== Homo sapiens LY6H – Lymphocyte antigen 6H [O94772] ==

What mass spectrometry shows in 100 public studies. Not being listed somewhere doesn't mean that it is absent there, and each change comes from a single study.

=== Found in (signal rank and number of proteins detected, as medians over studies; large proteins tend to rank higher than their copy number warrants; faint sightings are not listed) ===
iPSC-derived midbrain dopaminergic neurons	no. 320 of 6800 (2 studies, 210 to 420)
hippocampal graft (Homo sapiens with Mus musculus)	no. 550 of 7600 (1 study)
cerebrospinal fluid	no. 220 of 820 (22 studies, middle half 190 to 270)
brain	no. 480 of 3800 (3 studies, 290 to 2400)
motor cortex	no. 460 of 3000 (1 study)
entorhinal cortex	no. 580 of 4800 (1 study)
cerebral cortex	no. 660 of 5500 (5 studies, 270 to 930)
hippocampus	no. 650 of 4100 (4 studies, 380 to 1300)
telencephalic organoids	no. 840 of 5900 (1 study)
temporal lobe	no. 700 of 3800 (1 study)
dorsolateral prefrontal cortex	no. 620 of 2800 (1 study)
substantia nigra	no. 830 of 5000 (2 studies, 660 to 1000)
prefrontal cortex	no. 940 of 5000 (2 studies, 450 to 1400)
frontal cortex	no. 900 of 3900 (4 studies, 820 to 1600)
urine	no. 690 of 2000 (5 studies, 330 to 1300)
occipital cortex	no. 1000 of 3800 (1 study)
dentate gyrus	no. 1200 of 4900 (1 study)
iPSC-derived dopaminergic neurons	no. 1700 of 8800 (1 study)
brainstem	no. 1200 of 4000 (1 study)
induced neurons	no. 1500 of 6500 (2 studies, 1400 to 1700)
CA1 region of hippocampus	no. 1400 of 5300 (1 study)
cerebral organoids	no. 1500 of 6100 (3 studies, 1300 to 3300)
white matter	no. 1100 of 3100 (4 studies, 620 to 2500)
high-grade glioma	no. 1400 of 4600 (1 study)
parietal cortex	no. 1200 of 3700 (1 study)
neurons	no. 1600 of 5800 (1 study)
temporal cortex	no. 1600 of 5300 (1 study)
premotor cortex	no. 1400 of 3700 (1 study)
amniotic fluid	no. 1000 of 1800 (1 study)
olfactory bulb	no. 1300 of 3000 (2 studies, 1000 to 1600)
neural progenitor cells	no. 1900 of 5700 (1 study)
perirhinal cortex	no. 1900 of 4900 (1 study)
middle temporal gyrus	no. 1500 of 3200 (1 study)
iPSC-derived astrocytes (Homo sapiens with JC polyomavirus)	no. 2400 of 7600 (1 study)
frontal lobe	no. 1500 of 2900 (1 study)
double-positive cells	no. 2200 of 5800 (1 study)
iPSC-derived neurons	no. 2800 of 7500 (2 studies, 620 to 5000)
sensorimotor cortex	no. 1900 of 3200 (1 study)
iPSC-derived neuronal cells	no. 3500 of 7600 (1 study)
differentiated neural progenitor cells	no. 3100 of 5900 (1 study)
iPSC-derived neural cells	no. 3800 of 8300 (1 study)
pancreatic neuroendocrine neoplasm	no. 3500 of 7000 (1 study)
iPSC-derived cortical neurons	no. 3400 of 5500 (2 studies, 3000 to 3800)

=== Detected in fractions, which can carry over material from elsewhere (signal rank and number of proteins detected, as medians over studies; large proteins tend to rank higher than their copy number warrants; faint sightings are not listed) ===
hippocampus, RIPA buffer extract	no. 100 of 4200 (1 study)
white matter, extracellular vesicles	no. 230 of 3500 (1 study)
prefrontal cortex, large extracellular vesicles	no. 210 of 1100 (1 study)
hippocampus, lysis buffer extract	no. 470 of 4300 (1 study)
cerebral organoids, extracellular vesicles	no. 290 of 1300 (1 study)
iPSC-derived astrocytes, extracellular vesicles	no. 690 of 2700 (1 study)
angular gyrus, Sarkosyl-soluble fraction	no. 940 of 4000 (1 study)
brain, sarkosyl-insoluble fraction	no. 740 of 2500 (1 study)
cerebral cortex, synaptoneurosomes	no. 1200 of 5400 (1 study)
neuroblastoma xenograft, plasma membrane	no. 1100 of 4400 (1 study)
angular gyrus, sarkosyl-insoluble fraction	no. 1200 of 4000 (1 study)
brain white matter, myelin	no. 1300 of 4600 (1 study)

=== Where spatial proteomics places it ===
plasma membrane	U2OS cells, iNeurons

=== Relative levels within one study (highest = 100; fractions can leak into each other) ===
MOLT-3 cells 100, MOLT-13 cells 97, COG-LL-402h cells 71, CCRF-CEM cells 50, down to REH cells 3

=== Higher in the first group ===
day 25 vs day 0 of differentiation [human cerebral organoids derived from stem cells]: 2.1x (n=4)
day 43 vs day 0 of differentiation [human cerebral organoids derived from stem cells]: 2.2x (n=4)
day 70 vs day 0 of differentiation [human cerebral organoids derived from stem cells]: 3.9x (n=4)
day 120 vs day 0 of differentiation [human cerebral organoids derived from stem cells]: 5.3x (n=4)
cortical organoids (IDMA medium) vs undifferentiated iPSCs [10-week cortical organoids differentiated from human induced pluripotent stem cells vs human induced pluripotent stem cells (UCLiOO017-A-1 line)]: quantified only in IDMA organoid (n=3)
cortical organoids (BrainPhys medium) vs undifferentiated iPSCs [10-week cortical organoids differentiated from human induced pluripotent stem cells vs human induced pluripotent stem cells (UCLiOO017-A-1 line)]: quantified only in BrainPhys organoid (n=3)
14 days of differentiation (PBS) vs undifferentiated [human neural stem cells differentiated in culture for 14 days vs human neural stem cells in culture]: quantified only in PBS (n=3)
9 days of differentiation vs undifferentiated iPSCs [human iPSC-derived NGN2-induced glial-free excitatory neurons (igNeurons) differentiated from iPSCs]: quantified only in Day 9 (n=3)
day 15 vs day 9 of differentiation [human iPSC-derived NGN2-induced glial-free excitatory neurons (igNeurons) differentiated from iPSCs]: 5.6x (n=3)
day 21 vs day 15 of differentiation [human iPSC-derived NGN2-induced glial-free excitatory neurons (igNeurons) differentiated from iPSCs]: 2x (n=3)
day 40 neurons vs undifferentiated iPSCs [human iPSC-derived NGN2-induced glial-free excitatory neurons (igNeurons) differentiated from iPSCs]: quantified only in Day 40 (n=3)
day 14 of neuronal induction vs undifferentiated iPSCs [human iPSC-derived cells carrying doxycycline-inducible NGN2, cultured feeder-free]: quantified only in Day 14 neurons (n=3)
day 14 of neuronal differentiation vs undifferentiated iPSCs [human KOLF2.1J iPSCs differentiated into neurons in culture]: quantified only in day 14 (n=5)
day 21 of neuronal differentiation vs undifferentiated iPSCs [human KOLF2.1J iPSCs differentiated into neurons in culture]: quantified only in day 21 (n=5)
day 28 of neuronal differentiation vs undifferentiated iPSCs [human KOLF2.1J iPSCs differentiated into neurons in culture]: quantified only in day 28 (n=5)
day 15 of differentiation vs day 0, wild type [human LUHMES cells differentiated towards neurons in culture]: quantified only in WT day 15 (n=3)
day 60 vs day 40 [intact dorsal forebrain-enriched telencephalic organoids grown from human H9 embryonic stem cells]: 1.4x (n=3)
day 90 vs day 60 [intact dorsal forebrain-enriched telencephalic organoids grown from human H9 embryonic stem cells]: 1.7x (n=3)

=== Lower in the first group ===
prototypic OROV BeAn infection vs mock [brain organoids derived from human induced pluripotent stem cells]: 1.8x (n=3)
subarachnoid hemorrhage vs control [cerebrospinal fluid from human patients]: 3.3x (n=4)
doxycycline-induced EWSR1-FLI1 knockdown vs untreated [human EW-7 Ewing sarcoma cells with doxycycline-inducible EWSR1-FLI1 shRNA]: 1.9x (n=3)

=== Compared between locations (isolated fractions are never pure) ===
density fraction 4 (endo-lysosomal-enriched EVs) vs fraction 1 (plasma membrane-enriched EVs) [extracellular vesicles isolated by density gradient from postmortem brain tissue of individuals with Alzheimer's disease]: 3.2x lower (n=8)
density fraction 8 vs fraction 1 [extracellular vesicles isolated by density gradient from postmortem brain tissue of individuals with Alzheimer's disease]: 5.1x lower (n=5)
extracellular vesicles vs input CSF [Homo sapiens cerebrospinal fluid]: 4.2x lower (n=2, technical repeats)